== PF3D7_1014900 – Uncharacterized protein in Plasmodium falciparum ==

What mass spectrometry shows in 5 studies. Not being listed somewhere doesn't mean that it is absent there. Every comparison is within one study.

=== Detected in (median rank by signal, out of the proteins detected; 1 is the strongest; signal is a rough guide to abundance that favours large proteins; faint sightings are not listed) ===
cultured cells (Plasmodium falciparum with Homo sapiens): no. 1000 of 2500 (1 study)
gametocytes: no. 2200 of 4300 (1 study)
cultured cells: no. 2300 of 3800 (2 studies, 2200 to 2400)

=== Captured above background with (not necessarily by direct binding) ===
PhIL1-BirA-GFP with biotin vs wild-type 3D7 with biotin [streptavidin pull-downs from Plasmodium falciparum PfPhIL1-BirA-GFP blood-stage parasites vs streptavidin pull-downs from Plasmodium falciparum 3D7 blood-stage parasites]: 9x (n=2)
PhIL1-BirA-GFP with biotin vs wild-type 3D7 with biotin [streptavidin pull-downs from Plasmodium falciparum PfPhIL1-BirA-GFP blood-stage parasites, biotinylated peptide eluate vs streptavidin pull-downs from Plasmodium falciparum 3D7 blood-stage parasites, biotinylated peptide eluate]: 13x (n=2)
PfSAMS-GFP-BirA pull-down vs wild-type NF54 control pull-down [streptavidin pull-downs from schizont-stage Plasmodium falciparum NF54 parasites cultured in human erythrocytes]: quantified only in PfSAMS BioID (n=3)